FA 7:0

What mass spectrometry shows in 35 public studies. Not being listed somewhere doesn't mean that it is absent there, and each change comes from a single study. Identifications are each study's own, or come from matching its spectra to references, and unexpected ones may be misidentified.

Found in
- blood plasma (Homo sapiens)  7 studies
- blood serum (Mus musculus)  6 studies
- blood serum (Homo sapiens)  3 studies
- cecal contents (Mus musculus)  3 studies
- feces (Homo sapiens)  2 studies
- blood plasma (Mus musculus)  2 studies
- colon contents (Mus musculus)  2 studies
- edible part (Beta vulgaris)  1 study
- skeletal muscle (Bos taurus)  1 study
- MDCK cells (Canis lupus familiaris)  1 study
- edible part (Capsicum annuum)  1 study
- edible part (Daucus carota)  1 study
- edible part (Fragaria x ananassa)  1 study
- blood serum (Homo sapiens with Plasmodium falciparum)  1 study
- urine (Homo sapiens)  1 study
- cerebrospinal fluid (Homo sapiens)  1 study
- MDS-L cells (Homo sapiens)  1 study
- edible part (Lactuca sativa)  1 study
- cecal contents (Mus musculus with Clostridioides difficile)  1 study
- lung (Mus musculus)  1 study
- blood (Mus musculus)  1 study
- feces (Mus musculus)  1 study
- cecum (Mus musculus with Escherichia coli)  1 study
- cecum (Mus musculus)  1 study
- cultured kidney cells (Mus musculus)  1 study
- colon mucosa (Mus musculus)  1 study
- stomach contents (Mus musculus)  1 study
- proximal small intestine contents (Mus musculus)  1 study
- mid small intestine contents (Mus musculus)  1 study
- distal small intestine contents (Mus musculus)  1 study
- gastrocnemius muscle (Mus musculus)  1 study
- edible part (Ocimum basilicum)  1 study
- rumen fluid (Ovis aries)  1 study
- edible part (Prunus persica)  1 study
- hippocampus (Rattus norvegicus)  1 study
- right ventricle (Rattus norvegicus)  1 study
- blood plasma (Rattus norvegicus)  1 study
- edible part (Solanum lycopersicum)  1 study
- edible part (Spinacia oleracea)  1 study
- cultured cells (Trypanosoma brucei brucei)  1 study
- edible part (Zea mays)  1 study
- feces (microbial community with Homo sapiens)  1 study

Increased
- lung tissue of adult male C57BL/6J mice | ozone vs air, both on control water | 1.8-fold (n=8)

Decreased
- serum of children | Plasmodium falciparum malaria vs before infection | 2-fold (n=99)
- cecal content of cefoperazone-treated adult C57BL/6 mice | 30 h after C. difficile challenge vs before challenge | 2.2-fold (n=7)